**Talazoparib versus DMSO in human MEL202 uveal melanoma cells carrying SF3B1 R625G**

MEL202 uveal melanoma cells naturally carry the R625G hotspot mutation in the spliceosome gene SF3B1, which causes widespread mis-splicing. The cells were exposed for 48 hours to 50 nM of the PARP inhibitor talazoparib or to DMSO. Talazoparib traps PARP1 on DNA and causes replication stress. SF3B1-mutant cells are unusually sensitive to it.

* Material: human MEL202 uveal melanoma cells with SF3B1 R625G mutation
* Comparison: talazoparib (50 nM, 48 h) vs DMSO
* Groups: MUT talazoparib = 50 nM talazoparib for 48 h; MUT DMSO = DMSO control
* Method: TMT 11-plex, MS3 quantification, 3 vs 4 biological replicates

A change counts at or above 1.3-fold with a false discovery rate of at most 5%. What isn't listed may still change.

Of 7925 proteins compared, 138 were higher and 43 lower in “MUT talazoparib” than in “MUT DMSO”.

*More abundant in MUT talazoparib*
symbol	factor	consistent_replicates	q
CDKN1A	4.6x	3/3	3e-07
TROAP	2.9x	3/3	2e-06
HMMR	2.6x	3/3	3e-07
PRR11	2.6x	3/3	3e-07
CKAP2	2.5x	3/3	6e-07
SGO1	2.5x	3/3	1e-06
CCNB1	2.5x	3/3	1e-06
EPHA2	2.5x	3/3	3e-07
FAM83D	2.4x	3/3	6e-07
GDF15	2.4x	3/3	2e-06
SGO2	2.3x	3/3	6e-06
KIF20A	2.3x	3/3	5e-07
GTSE1	2.3x	3/3	6e-07
SMTN	2.3x	3/3	1e-06
CCNA2	2.3x	3/3	6e-07
NUSAP1	2.2x	3/3	0.0001
KIF18A	2.2x	3/3	2e-06
TPX2	2.2x	3/3	6e-07
INCENP	2.1x	3/3	6e-07
AURKA	2.1x	3/3	6e-07
DDB2	2.1x	3/3	6e-07
CENPF	2.1x	3/3	6e-07
ANGPT1	2.1x	3/3	0.008
TOP2A	2.1x	3/3	6e-07
HJURP	2.1x	3/3	6e-07
ANLN	2x	3/3	6e-07
PLK1	2x	3/3	0.0004
CDCA8	2x	3/3	6e-07
SSX1	2x	3/3	9e-06
PRC1	1.9x	3/3	9e-07
PIMREG	1.9x	3/3	0.0003
MIPOL1	1.9x	3/3	0.02
CKAP2L	1.9x	3/3	7e-06
TACC3	1.9x	3/3	2e-06
DEPDC1	1.8x	3/3	0.003
CDCA3	1.8x	3/3	0.0001
KIF18B	1.8x	3/3	0.0003
KIFC1	1.8x	3/3	2e-06
BIRC5	1.8x	3/3	8e-05
FDXR	1.8x	3/3	2e-06
CDC20	1.8x	3/3	6e-06
KIF2C	1.8x	3/3	2e-06
FOXM1	1.7x	3/3	0.004
FIGN	1.7x	3/3	0.002
PPM1D	1.7x	3/3	0.0002
SNRPF	1.7x	3/3	0.03
HTR2B	1.7x	3/3	0.02
CES2	1.7x	3/3	0.0002
SHCBP1	1.7x	3/3	5e-06
FAS	1.7x	3/3	5e-05
CCNB2	1.7x	3/3	0.003
sp	1.7x	3/3	0.003
AURKB	1.7x	3/3	4e-06
COL3A1	1.7x	3/3	0.005
SASS6	1.7x	3/3	0.0001
KIF11	1.6x	3/3	5e-06
DLGAP5	1.6x	3/3	5e-06
KIF24	1.6x	3/3	0.009
ZMAT3	1.6x	3/3	0.0002
FSTL3	1.6x	3/3	0.03
SRSF8	1.6x	3/3	0.009
PLEKHH1	1.6x	3/3	0.001
UBE2S	1.6x	3/3	6e-06
BUB1B	1.6x	3/3	5e-06
RACGAP1	1.6x	3/3	6e-06
MIS18A	1.6x	3/3	0.03
KIF22	1.6x	3/3	8e-06
KIF20B	1.6x	3/3	1e-05
CDCA5	1.6x	3/3	0.0002
FMN1	1.6x	3/3	1e-05
CDC7	1.5x	3/3	1e-05
ESPL1	1.5x	3/3	0.0005
MLF2	1.5x	3/3	0.0009
DBF4	1.5x	3/3	1e-05
KIF23	1.5x	3/3	1e-05
TK1	1.5x	3/3	0.0001
GLMP	1.5x	3/3	0.02
BUB1	1.5x	3/3	0.0002
ECT2	1.5x	3/3	2e-05
MLLT6	1.5x	3/3	0.03
TDG	1.5x	3/3	2e-05
CDCA2	1.5x	3/3	2e-05
ASPM	1.5x	3/3	0.0001
XPC	1.5x	3/3	0.0001
TNFRSF10B	1.5x	3/3	0.0006
ADCY9	1.5x	3/3	0.01
GAS2L3	1.5x	3/3	0.0003
EFEMP1	1.5x	3/3	0.01
CCSAP	1.4x	3/3	0.01
RRM2B	1.4x	3/3	3e-05
TCEA3	1.4x	3/3	6e-05
CENPE	1.4x	3/3	6e-05
PRAG1	1.4x	3/3	0.0005
KNSTRN	1.4x	3/3	7e-05
GASK1B	1.4x	3/3	0.004
POLD4	1.4x	3/3	0.03
MKI67	1.4x	3/3	6e-05
NOVA2	1.4x	3/3	0.008
TMEM147	1.4x	3/3	0.05
CLK4	1.4x	3/3	0.0003
APBB2	1.4x	3/3	0.0008
COL5A1	1.4x	3/3	0.01
MBOAT1	1.4x	3/3	0.04
TTF2	1.4x	3/3	9e-05
ZNF92	1.4x	3/3	0.02
CLEC3B	1.4x	3/3	0.009
LRP1	1.4x	3/3	0.0001
KPNA2	1.4x	3/3	0.001
CEP295	1.4x	3/3	0.04
ZNF684	1.4x	3/3	0.02
PHLDB3	1.4x	3/3	0.008
CIT	1.4x	3/3	0.0001
SLC25A14	1.3x	3/3	0.005
LAMB2	1.3x	3/3	0.0002
APOBEC3C	1.3x	3/3	0.0004
ZNF93	1.3x	3/3	0.01
COL1A1	1.3x	3/3	0.03
ELL2	1.3x	3/3	0.007
GPX1	1.3x	3/3	0.0001
TRIAP1	1.3x	3/3	0.01
UBE2C	1.3x	3/3	0.0003
SARDH	1.3x	3/3	0.02
MTFR2	1.3x	3/3	0.009
KMT5C	1.3x	3/3	0.02
PTTG1	1.3x	3/3	0.001
NDFIP1	1.3x	3/3	0.04
ACTBL2	1.3x	3/3	0.03
SETD1B	1.3x	3/3	0.01
SPAG5	1.3x	3/3	0.0002
FBLN1	1.3x	3/3	0.002
CDK2AP1	1.3x	3/3	0.04
SPPL2B	1.3x	3/3	0.02
C4A	1.3x	3/3	0.03
NEMP1	1.3x	3/3	0.0002
C16orf87	1.3x	3/3	0.005
SIK2	1.3x	3/3	0.01
SESN2	1.3x	3/3	0.0005
ATL1	1.3x	3/3	0.004

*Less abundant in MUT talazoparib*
gene	factor	consistent_replicates	q
MSANTD3	3.1x	3/3	0.04
CINP	2.4x	3/3	0.0002
CCNE2	1.9x	3/3	5e-06
ZNF180	1.9x	3/3	0.02
VGF	1.8x	3/3	0.0003
SLBP	1.8x	3/3	8e-05
FAM111B	1.8x	3/3	0.0002
SMARCAL1	1.6x	3/3	2e-05
PDCD2L	1.6x	3/3	0.01
SAPCD2	1.6x	3/3	0.009
AMD1	1.6x	3/3	0.004
H1-3	1.5x	3/3	0.01
ESCO2	1.5x	3/3	0.0004
ASNS	1.5x	3/3	1e-05
TAF1B	1.5x	3/3	0.01
PCDH20	1.5x	3/3	0.0003
H1-2	1.5x	3/3	0.0006
CARMIL2	1.5x	3/3	0.004
GLCCI1	1.4x	3/3	0.001
CDKN1C	1.4x	3/3	0.01
PTP4A2	1.4x	3/3	0.005
H1-4	1.4x	3/3	0.01
H1-1	1.4x	3/3	0.007
BAIAP2L2	1.4x	3/3	0.0008
PEX14	1.4x	3/3	0.005
KCTD12	1.4x	3/3	0.003
HMGCS1	1.4x	3/3	0.0002
DUSP9	1.4x	3/3	0.003
AK6	1.4x	3/3	0.02
GABARAPL2	1.4x	3/3	0.004
PDRG1	1.4x	3/3	0.001
ATAD2	1.4x	3/3	0.0001
WEE1	1.3x	3/3	0.003
PLS1	1.3x	3/3	0.002
PTGES3	1.3x	3/3	0.01
MKRN1	1.3x	3/3	0.02
TBC1D25	1.3x	3/3	0.006
TRDMT1	1.3x	3/3	0.009
C12orf57	1.3x	3/3	0.009
RPS28	1.3x	3/3	0.009
PRELID3B	1.3x	3/3	0.0007
ZMYND19	1.3x	3/3	0.005
HSP90AA4P	1.3x	3/3	0.03

The CDK inhibitor p21 (CDKN1A) rises most, alongside the p53 targets GDF15, DDB2 and ZMAT3 and many G2/M and mitotic proteins such as cyclin B1, PLK1, TPX2, TOP2A and the chromosomal passenger proteins INCENP and borealin, pointing to a G2/M checkpoint arrest. Among the falls are CINP, a CDK2-interacting protein linked to the ATR replication stress response, as well as cyclin E2, SLBP and several linker histones, which are typical of S phase. Much of the cell-cycle signal may reflect a shift in cell-cycle distribution.